**Tc00.1047053503395.50 (40S ribosomal protein S12) in Trypanosoma cruzi [Q4CSL1]**

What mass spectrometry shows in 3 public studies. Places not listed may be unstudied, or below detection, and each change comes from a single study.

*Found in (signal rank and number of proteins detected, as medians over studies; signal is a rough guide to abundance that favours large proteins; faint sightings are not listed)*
* cultured cells (Trypanosoma cruzi with Rattus norvegicus)  rank 410 of 3100 (1 study)
* amastigotes  rank 810 of 4700 (1 study)
* cultured cells  rank 600 of 1900 (1 study)
* cultured cells  rank 860 of 2600 (2 studies, 480 to 1200)
* trypomastigotes  rank 1100 of 3400 (1 study)
* epimastigotes  rank 2000 of 7500 (1 study)

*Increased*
* amastigotes vs epimastigotes, in Trypanosoma cruzi Sylvio X10 amastigotes purified from infected H9-C2 cardiomyocyte cultures vs Trypanosoma cruzi Sylvio X10 epimastigotes from axenic culture: 3.6-fold (n=4)
* cell-derived trypomastigotes vs epimastigotes, in Trypanosoma cruzi Sylvio X10 cell culture-derived trypomastigotes from infected H9-C2 cardiomyocyte cultures vs Trypanosoma cruzi Sylvio X10 epimastigotes from axenic culture: 5.3-fold (n=4)